## Peptidylprolyl isomerase (FKBP3) in Canis lupus

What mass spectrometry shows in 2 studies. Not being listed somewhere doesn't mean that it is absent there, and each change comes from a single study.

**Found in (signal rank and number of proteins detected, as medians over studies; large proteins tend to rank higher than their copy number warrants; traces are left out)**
- endothelial colony-forming cells — #910 of 7200 (1 study)
- SI-6 cells (Canis lupus familiaris with Influenza A virus) — #530 of 1300 (1 study)
- MDCK cells (Canis lupus familiaris with Influenza A virus) — #540 of 1300 (1 study)